**Protein abundance in blood serum from human multi-organ donors**

Serum was taken from brain-dead multi-organ donors with or without type 2 diabetes, and the samples are combined here. Serum proteomics measures the most abundant circulating proteins most readily, mainly albumin, immunoglobulins, apolipoproteins and acute-phase proteins. The donors were in intensive care before organ retrieval.

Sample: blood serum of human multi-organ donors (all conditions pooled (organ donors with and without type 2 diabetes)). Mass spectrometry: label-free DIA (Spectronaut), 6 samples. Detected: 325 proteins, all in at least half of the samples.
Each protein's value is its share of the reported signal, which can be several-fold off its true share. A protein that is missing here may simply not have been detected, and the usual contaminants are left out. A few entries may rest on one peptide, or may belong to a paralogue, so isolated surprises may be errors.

1. ALB (Albumin)	400000 ppm
2. IGHG1 (Immunoglobulin heavy constant gamma 1)	110000 ppm
3. SERPINA1 (Alpha-1-antitrypsin)	48000 ppm
4. IGKC (Immunoglobulin kappa constant)	43000 ppm
5. HP (Haptoglobin)	36000 ppm
6. APOA1 (Apolipoprotein A-I)	35000 ppm
7. IGLC2/IGLC3 (Immunoglobulin lambda constant 2)	30000 ppm
8. IGHA1 (Immunoglobulin heavy constant alpha 1)	19000 ppm
9. SERPINA3 (Alpha-1-antichymotrypsin)	18000 ppm
10. TF (Serotransferrin)	18000 ppm
11. APOA2 (Apolipoprotein A-II)	16000 ppm
12. C3 (Complement C3)	16000 ppm
13. IGHA2 (Immunoglobulin heavy constant alpha 2)	13000 ppm
14. IGLL5 (Immunoglobulin lambda-like polypeptide 5)	11000 ppm
15. SAA1 (Serum amyloid A-1 protein)	7000 ppm
16. HBB (Hemoglobin subunit beta)	6800 ppm
17. IGHG2 (Immunoglobulin heavy constant gamma 2)	6800 ppm
18. A2M (Alpha-2-macroglobulin)	6700 ppm
19. GC (Vitamin D-binding protein)	6300 ppm
20. CRP (C-reactive protein)	5600 ppm
21. HBA1 (Hemoglobin subunit alpha)	5100 ppm
22. IGHG4 (Immunoglobulin heavy constant gamma 4)	4600 ppm
23. IGHM (Immunoglobulin heavy constant mu)	4600 ppm
24. IGKV3D-11/IGKV3-11 (Immunoglobulin kappa variable 3D-11)	4400 ppm
25. SERPINC1 (Antithrombin-III)	3900 ppm
26. IGHV3OR16-9 (Immunoglobulin heavy variable 3/OR16-9 (non-functional))	3800 ppm
27. LRG1 (Leucine-rich alpha-2-glycoprotein)	3800 ppm
28. ORM2 (Alpha-1-acid glycoprotein 2)	3500 ppm
29. ORM1 (Alpha-1-acid glycoprotein 1)	3400 ppm
30. C4A (Complement C4-A)	3400 ppm
31. APOB (Apolipoprotein B-100)	3200 ppm
32. VTN (Vitronectin)	2900 ppm
33. AHSG (Alpha-2-HS-glycoprotein)	2800 ppm
34. APOE (Apolipoprotein E)	2700 ppm
35. IGKV3-15 (Immunoglobulin kappa variable 3-15)	2500 ppm
36. APOC1 (Apolipoprotein C-I)	2400 ppm
37. C4BPA (C4b-binding protein alpha chain)	2400 ppm
38. B4E1Z4 (Complement C2)	2300 ppm
39. ITIH4 (Inter-alpha-trypsin inhibitor heavy chain H4)	2200 ppm
40. IGKV3-20 (Immunoglobulin kappa variable 3-20)	2100 ppm
41. APOC3 (Apolipoprotein C-III)	2100 ppm
42. AGT (Angiotensinogen)	2100 ppm
43. IGKV2D-29/IGKV2-29 (Immunoglobulin kappa variable 2D-29)	1900 ppm
44. APOD (Apolipoprotein D)	1900 ppm
45. IGKV1-5 (Immunoglobulin kappa variable 1-5)	1800 ppm
46. ITIH2 (Inter-alpha-trypsin inhibitor heavy chain H2)	1700 ppm
47. APOH (Beta-2-glycoprotein 1)	1700 ppm
48. KNG1 (Kininogen-1)	1700 ppm
49. A1BG (Alpha-1B-glycoprotein)	1600 ppm
50. CLU (Clusterin)	1600 ppm
51. APOC4-APOC2 (Apolipoprotein C-II)	1600 ppm
52. C9 (Complement component C9)	1600 ppm
53. TTR (Transthyretin)	1500 ppm
54. PLG (Plasminogen)	1500 ppm
55. SHROOM3 (Protein Shroom3)	1500 ppm
56. HPX (Hemopexin)	1500 ppm
57. APOA4 (Apolipoprotein A-IV)	1400 ppm
58. SERPING1 (Plasma protease C1 inhibitor)	1300 ppm
59. ITIH1 (Inter-alpha-trypsin inhibitor heavy chain H1)	1300 ppm
60. SAA2-SAA4 (SAA2-SAA4 readthrough)	1300 ppm
61. CFH (Complement factor H)	1200 ppm
62. JCHAIN (Immunoglobulin J chain)	1100 ppm
63. CP (Ceruloplasmin)	1100 ppm
64. C1S (Complement C1s subcomponent)	1000 ppm
65. AZGP1 (Zinc-alpha-2-glycoprotein)	1000 ppm
66. IGLV1-47 (Immunoglobulin lambda variable 1-47)	980 ppm
67. HRG (Histidine-rich glycoprotein)	950 ppm
68. RBP4 (Retinol-binding protein 4)	930 ppm
69. APCS (Serum amyloid P-component)	860 ppm
70. IGHG3 (Immunoglobulin heavy constant gamma 3)	850 ppm
71. C5 (Complement C5)	790 ppm
72. FN1 (Fibronectin)	680 ppm
73. MAN1C1 (Mannosyl-oligosaccharide 1,2-alpha-mannosidase IC)	680 ppm
74. C1QB (Complement C1q subcomponent subunit B)	680 ppm
75. SAA2 (Serum amyloid A-2 protein)	660 ppm
76. GSN (Gelsolin)	650 ppm
77. APOL1 (Apolipoprotein L1)	630 ppm
78. AFM (Afamin)	620 ppm
79. AMBP (Protein AMBP)	620 ppm
80. WFDC3 (WAP four-disulfide core domain protein 3)	580 ppm
81. PON1 (Serum paraoxonase/arylesterase 1)	550 ppm
82. SERPIND1 (Heparin cofactor 2)	530 ppm
83. RNH1 (Ribonuclease inhibitor)	520 ppm
84. LBP (Lipopolysaccharide-binding protein)	500 ppm
85. PDE4DIP/CDK5RAP2 (Myomegalin)	480 ppm
86. SERPINF2 (Alpha-2-antiplasmin)	460 ppm
87. APOM (Apolipoprotein M)	460 ppm
88. IGKV4-1 (Immunoglobulin kappa variable 4-1)	440 ppm
89. CPN2 (Carboxypeptidase N subunit 2)	440 ppm
90. C1QA (Complement C1q subcomponent subunit A)	440 ppm
91. HYDIN (Hydrocephalus-inducing protein homolog)	440 ppm
92. C4B (Complement C4-B)	430 ppm
93. SERPINF1 (Pigment epithelium-derived factor)	430 ppm
94. PF4/PF4V1 (Platelet factor 4)	420 ppm
95. C1R (Complement C1r subcomponent)	370 ppm
96. C16orf46 (Uncharacterized protein C16orf46)	370 ppm
97. F12 (Coagulation factor XII)	350 ppm
98. PROS1 (Vitamin K-dependent protein S)	350 ppm
99. FGA (Fibrinogen alpha chain)	350 ppm
100. C8A (Complement component C8 alpha chain)	330 ppm
101. F2 (Prothrombin)	330 ppm
102. ITIH5 (Inter-alpha-trypsin inhibitor heavy chain H5)	330 ppm, found in 4 of 6
103. IGLV3-25/IGLV3-27 (Immunoglobulin lambda variable 3-25)	310 ppm
104. SERPINA6 (Corticosteroid-binding globulin)	310 ppm
105. IGLV8-61 (Immunoglobulin lambda variable 8-61)	310 ppm, found in 5 of 6
106. LUM (Lumican)	300 ppm
107. ITIH3 (Inter-alpha-trypsin inhibitor heavy chain H3)	300 ppm
108. C6 (Complement component C6)	300 ppm
109. IGHV3-7 (Immunoglobulin heavy variable 3-7)	300 ppm
110. C8B (Complement component C8 beta chain)	280 ppm
111. IGKV2D-24/IGKV2-24 (Probable non-functional immunoglobulin kappa variable 2D-24)	280 ppm
112. C1QC (Complement C1q subcomponent subunit C)	270 ppm
113. IGKV1D-33/IGKV1-33 (Immunoglobulin kappa variable 1D-33)	270 ppm
114. C1RL (Complement C1r subcomponent-like protein)	260 ppm
115. SERPINA4 (Kallistatin)	250 ppm
116. CPN1 (Carboxypeptidase N catalytic chain)	250 ppm
117. LPA (Apolipoprotein(a))	250 ppm
118. HPR (Haptoglobin-related protein)	240 ppm
119. HBD (Hemoglobin subunit delta)	230 ppm
120. KLKB1 (Plasma kallikrein)	220 ppm
121. IGFALS (Insulin-like growth factor-binding protein complex acid labile subunit)	220 ppm
122. MXRA5 (Matrix-remodeling-associated protein 5)	180 ppm
123. CFHR1 (Complement factor H-related protein 1)	170 ppm
124. PPBP (Platelet basic protein)	170 ppm
125. IGLV3-21 (Immunoglobulin lambda variable 3-21)	160 ppm
126. SERPINA7 (Thyroxine-binding globulin)	160 ppm
127. C4BPB (C4b-binding protein beta chain)	160 ppm
128. ACTB (Actin, cytoplasmic 1)	160 ppm
129. CFI (Complement factor I)	150 ppm
130. DAG1 (Dystroglycan 1)	150 ppm, found in 5 of 6
131. ITGA1 (Integrin alpha-1)	150 ppm
132. IGHD (Immunoglobulin heavy constant delta)	140 ppm
133. RCN1 (Reticulocalbin-1)	140 ppm
134. ATRN (Attractin)	140 ppm
135. C2 (Complement C2)	130 ppm
136. FGB (Fibrinogen beta chain)	120 ppm
137. CD14 (Monocyte differentiation antigen CD14)	110 ppm
138. CPB2 (Carboxypeptidase B2)	110 ppm
139. IGHV3-15 (Immunoglobulin heavy variable 3-15)	100 ppm
140. VWF (von Willebrand factor)	100 ppm
141. F10 (Coagulation factor X)	100 ppm
142. THBS1 (Thrombospondin-1)	100 ppm
143. C7 (Complement component C7)	100 ppm
144. PRG4 (Proteoglycan 4)	99 ppm
145. C8G (Complement component C8 gamma chain)	99 ppm
146. PLTP (Phospholipid transfer protein)	98 ppm
147. ACTBL2 (Beta-actin-like protein 2)	93 ppm
148. LGALS3BP (Galectin-3-binding protein)	92 ppm
149. B2M (Beta-2-microglobulin)	86 ppm
150. BTD (Biotinidase)	82 ppm
151. CA1 (Carbonic anhydrase 1)	79 ppm
152. MAN1A1 (Mannosyl-oligosaccharide 1,2-alpha-mannosidase IA)	77 ppm
153. FCN3 (Ficolin-3)	75 ppm
154. FGG (Fibrinogen gamma chain)	74 ppm
155. TMSB4X (Thymosin beta-4)	73 ppm
156. SELENOP (Selenoprotein P)	71 ppm
157. GPX3 (Glutathione peroxidase 3)	71 ppm
158. CFHR3 (Complement factor H-related protein 3)	70 ppm
159. SERPINA10 (Protein Z-dependent protease inhibitor)	68 ppm
160. GPLD1 (Phosphatidylinositol-glycan-specific phospholipase D)	66 ppm
161. F9 (Coagulation factor IX)	65 ppm
162. CLEC3B (Tetranectin)	64 ppm
163. BCHE (Cholinesterase)	63 ppm
164. APOC4 (Apolipoprotein C-IV)	62 ppm
165. ECM1 (Extracellular matrix protein 1)	59 ppm
166. S100A9 (Protein S100-A9)	57 ppm
167. TGFBI (Transforming growth factor-beta-induced protein ig-h3)	55 ppm
168. MBL2 (Mannose-binding protein C)	52 ppm
169. F11 (Coagulation factor XI)	51 ppm
170. PGLYRP2 (N-acetylmuramoyl-L-alanine amidase)	49 ppm
171. S100A8 (Protein S100-A8)	47 ppm
172. FCN2 (Ficolin-2)	46 ppm
173. FBLN1 (Fibulin-1)	45 ppm
174. GP1BA (Platelet glycoprotein Ib alpha chain)	44 ppm
175. F5 (Coagulation factor V)	43 ppm
176. IGHV2-70D (Immunoglobulin heavy variable 2-70D)	42 ppm, found in 4 of 6
177. IGHV5-51 (Immunoglobulin heavy variable 5-51)	38 ppm, found in 4 of 6
178. IGFBP4 (Insulin-like growth factor-binding protein 4)	37 ppm
179. IGFBP3 (Insulin-like growth factor-binding protein 3)	37 ppm
180. CFD (Complement factor D)	35 ppm
181. LCAT (Phosphatidylcholine-sterol acyltransferase)	34 ppm
182. PRDX2 (Peroxiredoxin-2)	34 ppm
183. MST1 (Hepatocyte growth factor-like protein)	34 ppm
184. APOF (Apolipoprotein F)	32 ppm
185. IGKV1-6/IGKV1-17 (Immunoglobulin kappa variable 1-6)	32 ppm, found in 4 of 6
186. MASP1 (Mannan-binding lectin serine protease 1)	32 ppm
187. QSOX1 (Sulfhydryl oxidase 1)	32 ppm
188. FCGBP (IgGFc-binding protein)	30 ppm
189. PKM (Pyruvate kinase PKM)	30 ppm, found in 4 of 6
190. CAMP (Cathelicidin antimicrobial peptide)	29 ppm
191. SHBG (Sex hormone-binding globulin)	29 ppm
192. IGFBP2 (Insulin-like growth factor-binding protein 2)	29 ppm, found in 5 of 6
193. LCP1 (Plastin-2)	28 ppm
194. PZP (Pregnancy zone protein)	27 ppm, found in 4 of 6
195. H3C1/H3-3A/H3-4/… (Histone H3.1)	27 ppm, found in 4 of 6
196. PROC (Vitamin K-dependent protein C)	27 ppm
197. PROZ (Vitamin K-dependent protein Z)	25 ppm
198. LYVE1 (Lymphatic vessel endothelial hyaluronic acid receptor 1)	25 ppm
199. CST3 (Cystatin-C)	23 ppm
200. LYZ (Lysozyme C)	22 ppm
201. LDHB (L-lactate dehydrogenase B chain)	22 ppm
202. H2BC12/H2BC11/H2BC17/… (Histone H2B type 1-K)	22 ppm, found in 5 of 6
203. CFHR5 (Complement factor H-related protein 5)	21 ppm
204. IGFBP6 (Insulin-like growth factor-binding protein 6)	20 ppm
205. CD44 (CD44 antigen)	20 ppm
206. MASP2 (Mannan-binding lectin serine protease 2)	19 ppm
207. CFHR2 (Complement factor H-related protein 2)	19 ppm, found in 5 of 6
208. PTGDS (Prostaglandin-H2 D-isomerase)	19 ppm, found in 5 of 6
209. F13B (Coagulation factor XIII B chain)	19 ppm
210. LTF (Lactotransferrin)	19 ppm
211. IL1RAP (Interleukin-1 receptor accessory protein)	19 ppm
212. SERPINA5 (Plasma serine protease inhibitor)	19 ppm
213. PFN1 (Profilin-1)	18 ppm
214. CA2 (Carbonic anhydrase 2)	18 ppm
215. CNDP1 (Beta-Ala-His dipeptidase)	18 ppm
216. HABP2 (Factor VII-activating protease)	17 ppm
217. APMAP (Adipocyte plasma membrane-associated protein)	17 ppm, found in 5 of 6
218. ANGPTL3 (Angiopoietin-related protein 3)	16 ppm, found in 5 of 6
219. HSPA6/HSPA7 (Heat shock 70 kDa protein 6)	16 ppm
220. UBB/UBC/RPS27A/… (Polyubiquitin-B)	16 ppm
221. MENT (Protein MENT)	16 ppm, found in 5 of 6
222. LAMP2 (Lysosome-associated membrane glycoprotein 2)	16 ppm
223. H4C1 (Histone H4)	15 ppm, found in 5 of 6
224. FETUB (Fetuin-B)	15 ppm, found in 5 of 6
225. IGLV6-57 (Immunoglobulin lambda variable 6-57)	15 ppm, found in 5 of 6
226. INHBC (Inhibin beta C chain)	14 ppm
227. TIMP1 (Metalloproteinase inhibitor 1)	14 ppm, found in 5 of 6
228. FCGR3B/FCGR3A (Low affinity immunoglobulin gamma Fc region receptor III-B)	14 ppm, found in 4 of 6
229. DBH (Dopamine beta-hydroxylase)	14 ppm
230. PRDX6 (Peroxiredoxin-6)	13 ppm
231. CTSD (Cathepsin D)	13 ppm
232. PIGR (Polymeric immunoglobulin receptor)	13 ppm
233. ADIPOQ (Adiponectin)	13 ppm
234. SPARC (SPARC)	13 ppm, found in 5 of 6
235. GP5 (Platelet glycoprotein V)	12 ppm, found in 5 of 6
236. HGFAC (Hepatocyte growth factor activator serine protease)	12 ppm, found in 5 of 6
237. COMP (Cartilage oligomeric matrix protein)	12 ppm
238. CAT (Catalase)	12 ppm
239. TPM4 (Tropomyosin alpha-4 chain)	12 ppm, found in 5 of 6
240. VASN (Vasorin)	11 ppm
241. SELL (L-selectin)	11 ppm
242. VCAM1 (Vascular cell adhesion protein 1)	11 ppm
243. VTI1B (Vesicle transport through interaction with t-SNAREs homolog 1B)	10 ppm, found in 4 of 6
244. ICAM1 (Intercellular adhesion molecule 1)	10 ppm
245. CDH5 (Cadherin-5)	10 ppm
246. CFHR4 (Complement factor H-related protein 4)	9.8 ppm, found in 4 of 6
247. IGHV3-23/IGHV3-30/IGHV3-35 (Immunoglobulin heavy variable 3-23)	9.7 ppm
248. CHI3L1 (Chitinase-3-like protein 1)	9.6 ppm, found in 3 of 6
249. MPO (Myeloperoxidase)	9.6 ppm, found in 4 of 6
250. GGH (Gamma-glutamyl hydrolase)	9.6 ppm
251. NID1 (Nidogen-1)	9.4 ppm, found in 4 of 6
252. COL6A3 (Collagen alpha-3(VI) chain)	9.3 ppm
253. PLXDC2 (Plexin domain-containing protein 2)	9.2 ppm
254. CHL1 (Neural cell adhesion molecule L1-like protein)	9.2 ppm
255. ACAN (Aggrecan core protein)	9.1 ppm, found in 3 of 6
256. VNN1 (Pantetheinase)	8.6 ppm
257. SH3BGRL3 (SH3 domain-binding glutamic acid-rich-like protein 3)	8.6 ppm
258. PPIA (Peptidyl-prolyl cis-trans isomerase A)	8.2 ppm
259. S100A6 (Protein S100-A6)	7.9 ppm, found in 4 of 6
260. PROCR (Endothelial protein C receptor)	7.8 ppm
261. MB (Myoglobin)	7.8 ppm
262. IGHV1-69D/IGHV1-3/IGHV1-69/… (Immunoglobulin heavy variable 1-69D)	7.7 ppm
263. PCYOX1 (Prenylcysteine oxidase 1)	7.7 ppm, found in 5 of 6
264. TAGLN2 (Transgelin-2)	7.6 ppm, found in 3 of 6
265. TNC (Tenascin)	7.4 ppm
266. ARF3/ARF1/ARF5 (ADP-ribosylation factor 3)	7.3 ppm, found in 4 of 6
267. F7 (Coagulation factor VII)	7 ppm, found in 5 of 6
268. SOD3 (Extracellular superoxide dismutase [Cu-Zn])	6.9 ppm, found in 5 of 6
269. CRTAC1 (Cartilage acidic protein 1)	6.8 ppm
270. NCAM1 (Neural cell adhesion molecule 1)	6.8 ppm, found in 4 of 6
271. PCSK9 (Proprotein convertase subtilisin/kexin type 9)	6.4 ppm
272. LDHA (L-lactate dehydrogenase A chain)	6.2 ppm
273. CFL1 (Cofilin-1)	6.1 ppm, found in 4 of 6
274. ROBO4 (Roundabout homolog 4)	6.1 ppm, found in 4 of 6
275. FGL1 (Fibrinogen-like protein 1)	6.1 ppm
276. PTPRG (Receptor-type tyrosine-protein phosphatase gamma)	6.1 ppm
277. HSPA5	5.8 ppm, found in 5 of 6
278. GAPDH (Glyceraldehyde-3-phosphate dehydrogenase)	5.8 ppm, found in 5 of 6
279. CORO1A (Coronin-1A)	5.7 ppm, found in 5 of 6
280. ARHGDIB (Rho GDP-dissociation inhibitor 2)	5.7 ppm, found in 4 of 6
281. SFTPB (Pulmonary surfactant-associated protein B)	5.6 ppm, found in 4 of 6
282. MCAM (Cell surface glycoprotein MUC18)	5.5 ppm, found in 3 of 6
283. COLEC11 (Collectin-11)	5.5 ppm, found in 5 of 6
284. F13A1 (Coagulation factor XIII A chain)	5.3 ppm
285. YWHAZ (14-3-3 protein zeta/delta)	5.2 ppm, found in 5 of 6
286. ZYX (Zyxin)	4.9 ppm, found in 4 of 6
287. EFEMP1 (EGF-containing fibulin-like extracellular matrix protein 1)	4.8 ppm, found in 3 of 6
288. CETP (Cholesteryl ester transfer protein)	4.8 ppm
289. ICOSLG (ICOS ligand)	4.4 ppm, found in 4 of 6
290. GSTO1 (Glutathione S-transferase omega-1)	4.3 ppm, found in 4 of 6
291. BLVRB (Flavin reductase (NADPH))	4.2 ppm, found in 4 of 6
292. FLNA (Filamin-A)	4.1 ppm, found in 4 of 6
293. PLA2G7 (Platelet-activating factor acetylhydrolase)	4.1 ppm, found in 4 of 6
294. OSMR (Oncostatin-M-specific receptor subunit beta)	4 ppm, found in 5 of 6
295. TFRC (Transferrin receptor protein 1)	3.8 ppm
296. TLN1 (Talin-1)	3.8 ppm, found in 3 of 6
297. ANPEP (Aminopeptidase N)	3.6 ppm
298. TNXB (Tenascin-X)	3.6 ppm, found in 5 of 6
299. TXN (Thioredoxin)	3.5 ppm, found in 3 of 6
300. PEPD (Xaa-Pro dipeptidase)	3.4 ppm, found in 5 of 6
301. RARRES2 (Retinoic acid receptor responder protein 2)	3.4 ppm, found in 5 of 6
302. MINPP1 (Multiple inositol polyphosphate phosphatase 1)	3.4 ppm, found in 3 of 6
303. PGK1 (Phosphoglycerate kinase 1)	3.3 ppm
304. CRISP3 (Cysteine-rich secretory protein 3)	3.3 ppm, found in 3 of 6
305. VASP (Vasodilator-stimulated phosphoprotein)	3 ppm, found in 4 of 6
306. COL18A1 (Collagen alpha-1(XVIII) chain)	3 ppm, found in 3 of 6
307. PON3 (Serum paraoxonase/lactonase 3)	2.9 ppm, found in 4 of 6
308. CLIC1 (Chloride intracellular channel protein 1)	2.9 ppm, found in 4 of 6
309. SPARCL1 (SPARC-like protein 1)	2.9 ppm, found in 5 of 6
310. CKM (Creatine kinase M-type)	2.7 ppm, found in 3 of 6
311. MSN (Moesin)	2.7 ppm, found in 5 of 6
312. AOC3 (Amine oxidase [copper-containing] 3)	2.7 ppm, found in 4 of 6
313. MMP9 (Matrix metalloproteinase-9)	2.6 ppm
314. HSP90B1 (Endoplasmin)	2.4 ppm, found in 3 of 6
315. RNASE4 (Ribonuclease 4)	2.4 ppm, found in 5 of 6
316. ALDOB (Fructose-bisphosphate aldolase B)	2.4 ppm, found in 3 of 6
317. GNPTG (N-acetylglucosamine-1-phosphotransferase subunit gamma)	2.3 ppm, found in 4 of 6
318. PARK7 (Parkinson disease protein 7)	2.2 ppm, found in 3 of 6
319. NRP1 (Neuropilin-1)	2.2 ppm, found in 5 of 6
320. HSPG2 (Basement membrane-specific heparan sulfate proteoglycan core protein)	2 ppm, found in 4 of 6
321. S100A12 (Protein S100-A12)	1.5 ppm, found in 5 of 6
322. GSR (Glutathione reductase, mitochondrial)	1.4 ppm, found in 3 of 6
323. EXT1 (Exostosin-1)	1.2 ppm, found in 3 of 6
324. CD109 (CD109 antigen)	1.1 ppm, found in 4 of 6
325. BST1 (ADP-ribosyl cyclase/cyclic ADP-ribose hydrolase 2)	0.6 ppm, found in 4 of 6

Albumin and immunoglobulins dominate, followed by protease inhibitors, apolipoproteins, complement and coagulation factors. C-reactive protein and serum amyloid A rank unusually high for serum, which fits an acute-phase response in critically ill donors. Hemoglobin chains may come partly from hemolysis.